Title: Hacd4 – Very-long-chain (3R)-3-hydroxyacyl-CoA dehydratase 4 in Mus musculus

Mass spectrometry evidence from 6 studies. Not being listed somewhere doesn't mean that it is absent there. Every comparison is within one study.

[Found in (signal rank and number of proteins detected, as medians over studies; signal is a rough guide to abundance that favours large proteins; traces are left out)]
podocytes [no. 3500 of 7400 (1 study)]
blood myeloid cells [no. 3800 of 6000 (1 study)]
peritoneal macrophages [no. 4300 of 6800 (1 study)]
hepatoma cells [no. 5200 of 8600 (1 study)]
cultured microglia [no. 4900 of 7000 (1 study)]
spinal cord macrophages [no. 5300 of 8400 (1 study)]
BV-2 cells [no. 5400 of 8100 (1 study)]